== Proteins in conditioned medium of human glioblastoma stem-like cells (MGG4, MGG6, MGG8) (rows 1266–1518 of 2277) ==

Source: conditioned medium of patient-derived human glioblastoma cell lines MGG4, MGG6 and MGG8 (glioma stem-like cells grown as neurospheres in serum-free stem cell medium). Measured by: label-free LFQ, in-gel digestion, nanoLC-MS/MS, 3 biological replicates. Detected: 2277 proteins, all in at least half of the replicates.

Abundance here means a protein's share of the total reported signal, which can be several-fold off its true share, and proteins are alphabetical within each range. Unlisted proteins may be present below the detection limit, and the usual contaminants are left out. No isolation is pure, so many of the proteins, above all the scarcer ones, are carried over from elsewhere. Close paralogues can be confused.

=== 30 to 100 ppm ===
{"Gene": "AAMDC", "Protein": "Mth938 domain-containing protein", "Usual location": "cytoplasm"}
{"Gene": "ABCF1", "Protein": "ATP-binding cassette sub-family F member 1", "Usual location": "cytoplasm and nucleus"}
{"Gene": "ABHD10", "Protein": "Palmitoyl-protein thioesterase ABHD10, mitochondrial", "Usual location": "mitochondrion"}
{"Gene": "ACACA", "Protein": "Acetyl-CoA carboxylase 1", "Usual location": "cytoplasm and cytosol"}
{"Gene": "ADGRL3", "Protein": "Adhesion G protein-coupled receptor L3", "Usual location": "cell membrane and postsynaptic cell membrane"}
{"Gene": "ADISSP", "Protein": "Adipose-secreted signaling protein", "Usual location": "secreted"}
{"Gene": "AFDN", "Protein": "Afadin", "Usual location": "cell junction and adherens junction"}
{"Gene": "AGO1", "Protein": "Protein argonaute-1", "Usual location": "cytoplasm and p-body"}
{"Gene": "ALDH1B1", "Protein": "Aldehyde dehydrogenase X, mitochondrial", "Usual location": "mitochondrion"}
{"Gene": "ANKRD44", "Protein": "Serine/threonine-protein phosphatase 6 regulatory ankyrin repeat subunit B", "Usual location": ""}
{"Gene": "ANXA1", "Protein": "Annexin A1", "Usual location": "nucleus and cytoplasm"}
{"Gene": "ANXA4", "Protein": "Annexin A4", "Usual location": "zymogen granule membrane"}
{"Gene": "ANXA6", "Protein": "Annexin A6", "Usual location": "cytoplasm and melanosome"}
{"Gene": "AP2M1", "Protein": "AP-2 complex subunit mu", "Usual location": "cell membrane and membrane"}
{"Gene": "APIP", "Protein": "Methylthioribulose-1-phosphate dehydratase", "Usual location": "cytoplasm"}
{"Gene": "ARMC10", "Protein": "Armadillo repeat-containing protein 10", "Usual location": "endoplasmic reticulum and mitochondrion"}
{"Gene": "ARPC5L", "Protein": "Actin-related protein 2/3 complex subunit 5-like protein", "Usual location": "cytoplasm and cytoskeleton"}
{"Gene": "ASNS", "Protein": "Asparagine synthetase [glutamine-hydrolyzing]", "Usual location": ""}
{"Gene": "ATP6V1C1", "Protein": "V-type proton ATPase subunit C 1", "Usual location": "cytoplasmic vesicle and secretory vesicle"}
{"Gene": "BAG2", "Protein": "BAG family molecular chaperone regulator 2", "Usual location": ""}
{"Gene": "BCL2L13", "Protein": "Bcl-2-like protein 13", "Usual location": "mitochondrion and nucleus"}
{"Gene": "BID", "Protein": "BH3-interacting domain death agonist", "Usual location": "cytoplasm and mitochondrion"}
{"Gene": "BOLA2", "Protein": "BolA-like protein 2", "Usual location": "cytoplasm and nucleus"}
{"Gene": "BPNT2", "Protein": "Golgi-resident adenosine 3',5'-bisphosphate 3'-phosphatase", "Usual location": "Golgi"}
{"Gene": "BSG", "Protein": "Basigin", "Usual location": "cell membrane and endoplasmic reticulum"}
{"Gene": "BTF3L4", "Protein": "Transcription factor BTF3 homolog 4", "Usual location": ""}
{"Gene": "CADM4", "Protein": "Cell adhesion molecule 4", "Usual location": "membrane"}
{"Gene": "CANX", "Protein": "Calnexin", "Usual location": "endoplasmic reticulum and mitochondrion"}
{"Gene": "CAPS", "Protein": "Calcyphosin", "Usual location": "cytoplasm"}
{"Gene": "CCDC25", "Protein": "Coiled-coil domain-containing protein 25", "Usual location": "cell membrane and endomembrane system"}
{"Gene": "CCDC88A", "Protein": "Girdin", "Usual location": "cell membrane and cytoplasm"}
{"Gene": "CCS", "Protein": "Copper chaperone for superoxide dismutase", "Usual location": "cytoplasm"}
{"Gene": "CD276", "Protein": "CD276 antigen", "Usual location": "membrane"}
{"Gene": "CD44", "Protein": "CD44 antigen", "Usual location": "cell membrane and cell projection"}
{"Gene": "CD9", "Protein": "CD9 antigen", "Usual location": "cell membrane and membrane"}
{"Gene": "CDC40", "Protein": "Pre-mRNA-processing factor 17", "Usual location": "nucleus"}
{"Gene": "CDK2", "Protein": "Cyclin-dependent kinase 2", "Usual location": "cytoplasm and cytoskeleton"}
{"Gene": "CHORDC1", "Protein": "Cysteine and histidine-rich domain-containing protein 1", "Usual location": ""}
{"Gene": "CIRBP", "Protein": "Cold-inducible RNA-binding protein", "Usual location": "nucleus and nucleoplasm"}
{"Gene": "CLASP1", "Protein": "CLIP-associating protein 1", "Usual location": "cytoplasm and cytoskeleton"}
{"Gene": "CLSTN3", "Protein": "Calsyntenin-3", "Usual location": "postsynaptic cell membrane and endoplasmic reticulum"}
{"Gene": "CORO1B", "Protein": "Coronin-1B", "Usual location": "cytoplasm and cytoskeleton"}
{"Gene": "CORO7", "Protein": "Coronin-7", "Usual location": "Golgi and cytoplasmic vesicle"}
{"Gene": "CP", "Protein": "Ceruloplasmin", "Usual location": "secreted"}
{"Gene": "CPSF1", "Protein": "Cleavage and polyadenylation specificity factor subunit 1", "Usual location": "nucleus and nucleoplasm"}
{"Gene": "CRISPLD1", "Protein": "Cysteine-rich secretory protein LCCL domain-containing 1", "Usual location": "secreted"}
{"Gene": "CRYBG3", "Protein": "Very large A-kinase anchor protein", "Usual location": ""}
{"Gene": "CRYM", "Protein": "Ketimine reductase mu-crystallin", "Usual location": "cytoplasm"}
{"Gene": "CRYZL1", "Protein": "Quinone oxidoreductase-like protein 1", "Usual location": "early endosome"}
{"Gene": "CUL4A", "Protein": "Cullin-4A", "Usual location": ""}
{"Gene": "DBNL", "Protein": "Drebrin-like protein", "Usual location": "cytoplasm and cytoskeleton"}
{"Gene": "DCTD", "Protein": "Deoxycytidylate deaminase", "Usual location": ""}
{"Gene": "DCUN1D1", "Protein": "DCN1-like protein 1", "Usual location": "nucleus and cytoplasm"}
{"Gene": "DDAH2", "Protein": "Putative hydrolase DDAH2", "Usual location": "cytoplasm and mitochondrion"}
{"Gene": "DDX3X/DDX3Y", "Protein": "ATP-dependent RNA helicase DDX3X", "Usual location": "cell membrane and nucleus"}
{"Gene": "DHX36", "Protein": "ATP-dependent DNA/RNA helicase DHX36", "Usual location": "nucleus and cytoplasm"}
{"Gene": "DNAJC10", "Protein": "DnaJ homolog subfamily C member 10", "Usual location": "endoplasmic reticulum"}
{"Gene": "DOCK10", "Protein": "Dedicator of cytokinesis protein 10", "Usual location": "nucleus and cytoplasm"}
{"Gene": "DPYD", "Protein": "Dihydropyrimidine dehydrogenase [NADP(+)]", "Usual location": "cytoplasm"}
{"Gene": "DRG1", "Protein": "Developmentally-regulated GTP-binding protein 1", "Usual location": "nucleus and cytoplasm"}
{"Gene": "DYNLL1", "Protein": "Dynein light chain 1, cytoplasmic", "Usual location": "cytoplasm and cytoskeleton"}
{"Gene": "DYNLRB1/DYNLRB2", "Protein": "Dynein light chain roadblock-type 1", "Usual location": "cytoplasm and cytoskeleton"}
{"Gene": "E0TKF5", "Protein": "", "Usual location": ""}
{"Gene": "E0TLP4", "Protein": "", "Usual location": ""}
{"Gene": "ECHDC1", "Protein": "Ethylmalonyl-CoA decarboxylase", "Usual location": "cytoplasm and cytosol"}
{"Gene": "ECHS1", "Protein": "Enoyl-CoA hydratase, mitochondrial", "Usual location": "mitochondrion"}
{"Gene": "ECM1", "Protein": "Extracellular matrix protein 1", "Usual location": "secreted and extracellular space"}
{"Gene": "EEF1E1", "Protein": "Eukaryotic translation elongation factor 1 epsilon-1", "Usual location": "cytoplasm and cytosol"}
{"Gene": "EFNB1", "Protein": "Ephrin-B1", "Usual location": "cell membrane and membrane raft"}
{"Gene": "EIF3D", "Protein": "Eukaryotic translation initiation factor 3 subunit D", "Usual location": "cytoplasm"}
{"Gene": "EIF4A2", "Protein": "Eukaryotic initiation factor 4A-II", "Usual location": ""}
{"Gene": "ELAC2", "Protein": "Zinc phosphodiesterase ELAC protein 2", "Usual location": "mitochondrion and nucleus"}
{"Gene": "ELOC", "Protein": "Elongin-C", "Usual location": "nucleus"}
{"Gene": "ENO3", "Protein": "Beta-enolase", "Usual location": "cytoplasm"}
{"Gene": "ENPP1", "Protein": "Ectonucleotide pyrophosphatase/phosphodiesterase family member 1", "Usual location": "cell membrane and basolateral cell membrane"}
{"Gene": "EPDR1", "Protein": "Mammalian ependymin-related protein 1", "Usual location": "lysosome and secreted"}
{"Gene": "EPS15", "Protein": "Epidermal growth factor receptor substrate 15", "Usual location": "cytoplasm and cell membrane"}
{"Gene": "EPS15L1", "Protein": "Epidermal growth factor receptor substrate 15-like 1", "Usual location": "cell membrane and nucleus"}
{"Gene": "EXOSC2", "Protein": "Exosome complex component RRP4", "Usual location": "cytoplasm and nucleus"}
{"Gene": "EXTL2", "Protein": "Exostosin-like 2", "Usual location": "endoplasmic reticulum and secreted"}
{"Gene": "FKBP2", "Protein": "Peptidyl-prolyl cis-trans isomerase FKBP2", "Usual location": "endoplasmic reticulum"}
{"Gene": "FKBP5", "Protein": "Peptidyl-prolyl cis-trans isomerase FKBP5", "Usual location": "cytoplasm and nucleus"}
{"Gene": "FNTB", "Protein": "Protein farnesyltransferase subunit beta", "Usual location": ""}
{"Gene": "FUCA2", "Protein": "Plasma alpha-L-fucosidase", "Usual location": "secreted"}
{"Gene": "G3BP2", "Protein": "Ras GTPase-activating protein-binding protein 2", "Usual location": "cytoplasm and stress granule"}
{"Gene": "GALK2", "Protein": "N-acetylgalactosamine kinase", "Usual location": ""}
{"Gene": "GBA1", "Protein": "Lysosomal acid glucosylceramidase", "Usual location": "lysosome"}
{"Gene": "GET3", "Protein": "ATPase GET3", "Usual location": "cytoplasm and endoplasmic reticulum"}
{"Gene": "GGPS1", "Protein": "Geranylgeranyl pyrophosphate synthase", "Usual location": "cytoplasm and perinuclear region"}
{"Gene": "GINS2", "Protein": "DNA replication complex GINS protein PSF2", "Usual location": "nucleus and chromosome"}
{"Gene": "GINS3", "Protein": "DNA replication complex GINS protein PSF3", "Usual location": "nucleus and chromosome"}
{"Gene": "GINS4", "Protein": "DNA replication complex GINS protein SLD5", "Usual location": "nucleus and chromosome"}
{"Gene": "GLG1", "Protein": "Golgi apparatus protein 1", "Usual location": "Golgi and cytoplasm"}
{"Gene": "GM2A", "Protein": "Ganglioside GM2 activator", "Usual location": "lysosome"}
{"Gene": "GOLIM4", "Protein": "Golgi integral membrane protein 4", "Usual location": "Golgi and endosome membrane"}
{"Gene": "GSPT2", "Protein": "Eukaryotic peptide chain release factor GTP-binding subunit ERF3B", "Usual location": "cytoplasm"}
{"Gene": "GSTT1", "Protein": "Glutathione S-transferase theta-1", "Usual location": "cytoplasm"}
{"Gene": "GSTT2B/GSTT2", "Protein": "Glutathione S-transferase theta-2B", "Usual location": "cytoplasm and cytosol"}
{"Gene": "GYS1", "Protein": "Glycogen [starch] synthase, muscle", "Usual location": ""}
{"Gene": "H1-2/H1-3/H1-1", "Protein": "Histone H1.2", "Usual location": "nucleus and chromosome"}
{"Gene": "HAPLN1", "Protein": "Hyaluronan and proteoglycan link protein 1", "Usual location": "secreted and extracellular space"}
{"Gene": "HEBP1", "Protein": "Heme-binding protein 1", "Usual location": "cytoplasm"}
{"Gene": "HNRNPA0", "Protein": "Heterogeneous nuclear ribonucleoprotein A0", "Usual location": "nucleus"}
{"Gene": "HNRNPH3", "Protein": "Heterogeneous nuclear ribonucleoprotein H3", "Usual location": "nucleus"}
{"Gene": "HNRNPUL2", "Protein": "Heterogeneous nuclear ribonucleoprotein U-like protein 2", "Usual location": "nucleus"}
{"Gene": "HS1BP3", "Protein": "HCLS1-binding protein 3", "Usual location": ""}
{"Gene": "HSP90AB4P", "Protein": "Putative heat shock protein HSP 90-beta 4", "Usual location": "cytoplasm"}
{"Gene": "HYPK", "Protein": "Huntingtin-interacting protein K", "Usual location": "nucleus and cytoplasm"}
{"Gene": "ISG15", "Protein": "Ubiquitin-like protein ISG15", "Usual location": "cytoplasm and secreted"}
{"Gene": "IST1", "Protein": "IST1 homolog", "Usual location": "cytoplasmic vesicle and cytoplasm"}
{"Gene": "K7X272", "Protein": "", "Usual location": ""}
{"Gene": "K7X2A7", "Protein": "", "Usual location": ""}
{"Gene": "K7X2D0", "Protein": "", "Usual location": ""}
{"Gene": "K7X2E4", "Protein": "", "Usual location": ""}
{"Gene": "K7X384", "Protein": "", "Usual location": ""}
{"Gene": "K7X948", "Protein": "", "Usual location": ""}
{"Gene": "K7XLS5", "Protein": "", "Usual location": ""}
{"Gene": "K7XLV7", "Protein": "", "Usual location": ""}
{"Gene": "K7XZE3", "Protein": "", "Usual location": ""}
{"Gene": "KHDRBS1", "Protein": "KH domain-containing, RNA-binding, signal transduction-associated protein 1", "Usual location": "nucleus and cytoplasm"}
{"Gene": "KNTC1", "Protein": "Kinetochore-associated protein 1", "Usual location": "cytoplasm and nucleus"}
{"Gene": "LAMA1", "Protein": "Laminin subunit alpha-1", "Usual location": "secreted and extracellular space"}
{"Gene": "LCN2", "Protein": "Neutrophil gelatinase-associated lipocalin", "Usual location": "secreted and cytoplasmic granule lumen"}
{"Gene": "LDLR", "Protein": "Low-density lipoprotein receptor", "Usual location": "cell membrane and membrane"}
{"Gene": "LGALSL", "Protein": "Galectin-related protein", "Usual location": ""}
{"Gene": "LGMN", "Protein": "Legumain", "Usual location": "lysosome"}
{"Gene": "LHPP", "Protein": "Phospholysine phosphohistidine inorganic pyrophosphate phosphatase", "Usual location": "cytoplasm and nucleus"}
{"Gene": "LMAN1", "Protein": "Protein ERGIC-53", "Usual location": "endoplasmic reticulum and Golgi"}
{"Gene": "LRP4", "Protein": "Low-density lipoprotein receptor-related protein 4", "Usual location": "cell membrane"}
{"Gene": "LRP8", "Protein": "Low-density lipoprotein receptor-related protein 8", "Usual location": "cell membrane and secreted"}
{"Gene": "LRPAP1", "Protein": "Alpha-2-macroglobulin receptor-associated protein", "Usual location": "rough endoplasmic reticulum lumen and endoplasmic reticulum"}
{"Gene": "LSM8", "Protein": "U6 snRNA-associated Sm-like protein LSm8", "Usual location": "nucleus"}
{"Gene": "LUC7L2", "Protein": "Putative RNA-binding protein Luc7-like 2", "Usual location": "nucleus and nucleoplasm"}
{"Gene": "LYPLAL1", "Protein": "Lysophospholipase-like protein 1", "Usual location": "cytoplasm and cytosol"}
{"Gene": "MAPK14", "Protein": "Mitogen-activated protein kinase 14", "Usual location": "cytoplasm and nucleus"}
{"Gene": "MDC1", "Protein": "Mediator of DNA damage checkpoint protein 1", "Usual location": "nucleus and chromosome"}
{"Gene": "MEGF8", "Protein": "Multiple epidermal growth factor-like domains protein 8", "Usual location": "membrane"}
{"Gene": "MON2", "Protein": "Protein MON2 homolog", "Usual location": "early endosome membrane"}
{"Gene": "MPRIP", "Protein": "Myosin phosphatase Rho-interacting protein", "Usual location": "cytoplasm and cytoskeleton"}
{"Gene": "MRTO4", "Protein": "mRNA turnover protein 4 homolog", "Usual location": "nucleus and nucleolus"}
{"Gene": "MSRA", "Protein": "Mitochondrial peptide methionine sulfoxide reductase", "Usual location": "mitochondrion and cytoplasm"}
{"Gene": "NAE1", "Protein": "NEDD8-activating enzyme E1 regulatory subunit", "Usual location": "cell membrane"}
{"Gene": "NCAN", "Protein": "Neurocan core protein", "Usual location": "secreted"}
{"Gene": "NEDD4", "Protein": "E3 ubiquitin-protein ligase NEDD4", "Usual location": "cytoplasm and nucleus"}
{"Gene": "NEDD8", "Protein": "Ubiquitin-like protein NEDD8", "Usual location": "nucleus"}
{"Gene": "NEK9", "Protein": "Serine/threonine-protein kinase Nek9", "Usual location": "cytoplasm and nucleus"}
{"Gene": "NHERF1", "Protein": "Na(+)/H(+) exchange regulatory cofactor NHE-RF1", "Usual location": "cytoplasm and apical cell membrane"}
{"Gene": "NIT1", "Protein": "Deaminated glutathione amidase", "Usual location": "mitochondrion and cytoplasm"}
{"Gene": "NLGN3", "Protein": "Neuroligin-3", "Usual location": "cell membrane and synapse"}
{"Gene": "NOMO1/NOMO3/NOMO2", "Protein": "BOS complex subunit NOMO1", "Usual location": "endoplasmic reticulum"}
{"Gene": "NPLOC4", "Protein": "Nuclear protein localization protein 4 homolog", "Usual location": "cytoplasm and cytosol"}
{"Gene": "NUP50", "Protein": "Nuclear pore complex protein Nup50", "Usual location": "nucleus and nuclear pore complex"}
{"Gene": "OAT", "Protein": "Ornithine aminotransferase, mitochondrial", "Usual location": "mitochondrion"}
{"Gene": "OGDH", "Protein": "2-oxoglutarate dehydrogenase complex component E1", "Usual location": "mitochondrion and nucleus"}
{"Gene": "OPA1", "Protein": "Dynamin-like GTPase OPA1, mitochondrial", "Usual location": "mitochondrion"}
{"Gene": "OSGEP", "Protein": "tRNA N6-adenosine threonylcarbamoyltransferase", "Usual location": "cytoplasm and nucleus"}
{"Gene": "PAIP1", "Protein": "Polyadenylate-binding protein-interacting protein 1", "Usual location": "cytoplasm"}
{"Gene": "PAM", "Protein": "Peptidyl-glycine alpha-amidating monooxygenase", "Usual location": "cytoplasmic vesicle and secretory vesicle membrane"}
{"Gene": "PAPOLA", "Protein": "Poly(A) polymerase alpha", "Usual location": "cytoplasm and nucleus"}
{"Gene": "PAPSS1", "Protein": "Bifunctional 3'-phosphoadenosine 5'-phosphosulfate synthase 1", "Usual location": ""}
{"Gene": "PCDH1", "Protein": "Protocadherin-1", "Usual location": "cell junction and cell membrane"}
{"Gene": "PCYT1A/PCYT1B", "Protein": "Choline-phosphate cytidylyltransferase A", "Usual location": "cytoplasm and cytosol"}
{"Gene": "PCYT2", "Protein": "Ethanolamine-phosphate cytidylyltransferase", "Usual location": ""}
{"Gene": "PDLIM5", "Protein": "PDZ and LIM domain protein 5", "Usual location": "postsynaptic density and presynapse"}
{"Gene": "PFDN4", "Protein": "Prefoldin subunit 4", "Usual location": "nucleus and cytoplasm"}
{"Gene": "PFDN6", "Protein": "Prefoldin subunit 6", "Usual location": ""}
{"Gene": "PGRMC1", "Protein": "Membrane-associated progesterone receptor component 1", "Usual location": "microsome membrane and smooth endoplasmic reticulum membrane"}
{"Gene": "PLIN3", "Protein": "Perilipin-3", "Usual location": "lipid droplet and endosome membrane"}
{"Gene": "PLXNB3", "Protein": "Plexin-B3", "Usual location": "cell membrane"}
{"Gene": "PM20D2", "Protein": "Xaa-Arg dipeptidase", "Usual location": ""}
{"Gene": "PODXL", "Protein": "Podocalyxin", "Usual location": "apical cell membrane and cell projection"}
{"Gene": "POGLUT3", "Protein": "Protein O-glucosyltransferase 3", "Usual location": "endoplasmic reticulum"}
{"Gene": "POLR2E", "Protein": "DNA-directed RNA polymerases I, II, and III subunit RPABC1", "Usual location": "nucleus and nucleolus"}
{"Gene": "PPAT", "Protein": "Amidophosphoribosyltransferase", "Usual location": ""}
{"Gene": "PPM1A", "Protein": "Protein phosphatase 1A", "Usual location": "nucleus and cytoplasm"}
{"Gene": "PPM1E", "Protein": "Protein phosphatase 1E", "Usual location": "nucleus and cytoplasm"}
{"Gene": "PPME1", "Protein": "Protein phosphatase methylesterase 1", "Usual location": ""}
{"Gene": "PPP3CA/PPP3CB", "Protein": "Protein phosphatase 3 catalytic subunit alpha", "Usual location": "cytoplasm and cell membrane"}
{"Gene": "PPP4R3A", "Protein": "Serine/threonine-protein phosphatase 4 regulatory subunit 3A", "Usual location": "cytoplasm and cytoskeleton"}
{"Gene": "PRKAR2A", "Protein": "cAMP-dependent protein kinase type II-alpha regulatory subunit", "Usual location": "cytoplasm and cell membrane"}
{"Gene": "PRPS2", "Protein": "Ribose-phosphate pyrophosphokinase 2", "Usual location": ""}
{"Gene": "PRRC1", "Protein": "Protein PRRC1", "Usual location": "Golgi and cytoplasm"}
{"Gene": "PRTFDC1", "Protein": "Phosphoribosyltransferase domain-containing protein 1", "Usual location": ""}
{"Gene": "PSAP", "Protein": "Prosaposin", "Usual location": "lysosome and secreted"}
{"Gene": "PSMD10", "Protein": "26S proteasome non-ATPase regulatory subunit 10", "Usual location": "cytoplasm and nucleus"}
{"Gene": "PSMD4", "Protein": "26S proteasome non-ATPase regulatory subunit 4", "Usual location": ""}
{"Gene": "PSMG1", "Protein": "Proteasome assembly chaperone 1", "Usual location": "cytoplasm and endoplasmic reticulum"}
{"Gene": "PTBP2", "Protein": "Polypyrimidine tract-binding protein 2", "Usual location": "nucleus"}
{"Gene": "PTGR1", "Protein": "Prostaglandin reductase 1", "Usual location": "cytoplasm"}
{"Gene": "RAB14", "Protein": "Ras-related protein Rab-14", "Usual location": "recycling endosome and early endosome membrane"}
{"Gene": "RAB5C", "Protein": "Ras-related protein Rab-5C", "Usual location": "cell membrane and early endosome membrane"}
{"Gene": "RAE1", "Protein": "mRNA export factor RAE1", "Usual location": "cytoplasm and nucleus"}
{"Gene": "RANBP2", "Protein": "E3 SUMO-protein ligase RanBP2", "Usual location": "nucleus and nuclear pore complex"}
{"Gene": "RCC1", "Protein": "Regulator of chromosome condensation", "Usual location": "nucleus and chromosome"}
{"Gene": "REXO2", "Protein": "Oligoribonuclease, mitochondrial", "Usual location": "mitochondrion and cytoplasm"}
{"Gene": "RHOA", "Protein": "Transforming protein RhoA", "Usual location": "cell membrane and cytoplasm"}
{"Gene": "RMDN1", "Protein": "Regulator of microtubule dynamics protein 1", "Usual location": "cytoplasm and cytoskeleton"}
{"Gene": "RMDN3", "Protein": "Regulator of microtubule dynamics protein 3", "Usual location": "mitochondrion and cytoplasm"}
{"Gene": "RPL5", "Protein": "Large ribosomal subunit protein uL18", "Usual location": "cytoplasm and nucleus"}
{"Gene": "RPS14", "Protein": "Small ribosomal subunit protein uS11", "Usual location": "cytoplasm and nucleus"}
{"Gene": "RPS18", "Protein": "Small ribosomal subunit protein uS13", "Usual location": "cytoplasm"}
{"Gene": "RPS5", "Protein": "Small ribosomal subunit protein uS7", "Usual location": "cytoplasm and nucleus"}
{"Gene": "RRM2", "Protein": "Ribonucleoside-diphosphate reductase subunit M2", "Usual location": "cytoplasm and nucleus"}
{"Gene": "SCAF4", "Protein": "SR-related and CTD-associated factor 4", "Usual location": "nucleus"}
{"Gene": "SCLY", "Protein": "Selenocysteine lyase", "Usual location": "cytoplasm and cytosol"}
{"Gene": "SCRN2", "Protein": "Secernin-2", "Usual location": ""}
{"Gene": "SEC13", "Protein": "Protein SEC13 homolog", "Usual location": "cytoplasmic vesicle and copii-coated vesicle membrane"}
{"Gene": "SEC31A", "Protein": "Protein transport protein Sec31A", "Usual location": "cytoplasm and cytoplasmic vesicle"}
{"Gene": "SEPTIN10", "Protein": "Septin-10", "Usual location": "cytoplasm and cytoskeleton"}
{"Gene": "SETD7", "Protein": "Histone-lysine N-methyltransferase SETD7", "Usual location": "nucleus and chromosome"}
{"Gene": "SF3A3", "Protein": "Splicing factor 3A subunit 3", "Usual location": "nucleus"}
{"Gene": "SF3B4", "Protein": "Splicing factor 3B subunit 4", "Usual location": "nucleus"}
{"Gene": "SFRP1", "Protein": "Secreted frizzled-related protein 1", "Usual location": "secreted"}
{"Gene": "SGSH", "Protein": "N-sulphoglucosamine sulphohydrolase", "Usual location": "lysosome"}
{"Gene": "SKIC3", "Protein": "Superkiller complex protein 3", "Usual location": "cytoplasm and nucleus"}
{"Gene": "SLK", "Protein": "STE20-like serine/threonine-protein kinase", "Usual location": "cytoplasm"}
{"Gene": "SMAP", "Protein": "Small acidic protein", "Usual location": ""}
{"Gene": "SNRNP40", "Protein": "U5 small nuclear ribonucleoprotein 40 kDa protein", "Usual location": "nucleus"}
{"Gene": "SNRPA1", "Protein": "U2 small nuclear ribonucleoprotein A'", "Usual location": "nucleus"}
{"Gene": "SNRPB2", "Protein": "U2 small nuclear ribonucleoprotein B''", "Usual location": "nucleus"}
{"Gene": "SNX2", "Protein": "Sorting nexin-2", "Usual location": "early endosome membrane and cell projection"}
{"Gene": "SNX5", "Protein": "Sorting nexin-5", "Usual location": "endosome and early endosome"}
{"Gene": "SORBS2", "Protein": "Sorbin and SH3 domain-containing protein 2", "Usual location": "cytoplasm and perinuclear region"}
{"Gene": "SORL1", "Protein": "Sortilin-related receptor", "Usual location": "Golgi and endosome membrane"}
{"Gene": "SPOCK1", "Protein": "Testican-1", "Usual location": "secreted and extracellular space"}
{"Gene": "SRP9", "Protein": "Signal recognition particle 9 kDa protein", "Usual location": "cytoplasm"}
{"Gene": "STAMBP", "Protein": "STAM-binding protein", "Usual location": "nucleus and membrane"}
{"Gene": "STAT1", "Protein": "Signal transducer and activator of transcription 1-alpha/beta", "Usual location": "cytoplasm and nucleus"}
{"Gene": "STAT3", "Protein": "Signal transducer and activator of transcription 3", "Usual location": "cytoplasm and nucleus"}
{"Gene": "STK24", "Protein": "Serine/threonine-protein kinase 24", "Usual location": "cytoplasm and nucleus"}
{"Gene": "STRN", "Protein": "Striatin", "Usual location": "cytoplasm and membrane"}
{"Gene": "STX7", "Protein": "Syntaxin-7", "Usual location": "early endosome membrane"}
{"Gene": "SUPT5H", "Protein": "Transcription elongation factor SPT5", "Usual location": "nucleus"}
{"Gene": "SUPT6H", "Protein": "Transcription elongation factor SPT6", "Usual location": "nucleus"}
{"Gene": "SUSD5", "Protein": "Sushi domain-containing protein 5", "Usual location": "membrane"}
{"Gene": "TAGLN", "Protein": "Transgelin", "Usual location": "cytoplasm"}
{"Gene": "THBS2", "Protein": "Thrombospondin-2", "Usual location": ""}
{"Gene": "TPD52L2", "Protein": "Tumor protein D54", "Usual location": ""}
{"Gene": "TRAP1", "Protein": "Heat shock protein 75 kDa, mitochondrial", "Usual location": "mitochondrion"}
{"Gene": "TUBB3", "Protein": "Tubulin beta-3 chain", "Usual location": "cytoplasm and cytoskeleton"}
{"Gene": "TYRO3", "Protein": "Tyrosine-protein kinase receptor TYRO3", "Usual location": "cell membrane"}
{"Gene": "UAP1", "Protein": "UDP-N-acetylhexosamine pyrophosphorylase", "Usual location": "cytoplasm and cytosol"}
{"Gene": "UBE2A", "Protein": "Ubiquitin-conjugating enzyme E2 A", "Usual location": "late endosome and lysosome"}
{"Gene": "UBE2G1", "Protein": "Ubiquitin-conjugating enzyme E2 G1", "Usual location": ""}
{"Gene": "UBE2M", "Protein": "NEDD8-conjugating enzyme Ubc12", "Usual location": ""}
{"Gene": "UBL4A", "Protein": "Ubiquitin-like protein 4A", "Usual location": "cytoplasm and cytosol"}
{"Gene": "UFC1", "Protein": "Ubiquitin-fold modifier-conjugating enzyme 1", "Usual location": ""}
{"Gene": "UFL1", "Protein": "E3 UFM1-protein ligase 1", "Usual location": "endoplasmic reticulum and cytoplasm"}
{"Gene": "WDHD1", "Protein": "WD repeat and HMG-box DNA-binding protein 1", "Usual location": "nucleus and nucleoplasm"}
{"Gene": "XPO4", "Protein": "Exportin-4", "Usual location": "cytoplasm and nucleus"}
{"Gene": "YBX3", "Protein": "Y-box-binding protein 3", "Usual location": "cytoplasm and nucleus"}
{"Gene": "YKT6", "Protein": "Synaptobrevin homolog YKT6", "Usual location": "cytoplasm and cytosol"}
{"Gene": "YME1L1", "Protein": "ATP-dependent zinc metalloprotease YME1L1", "Usual location": "mitochondrion"}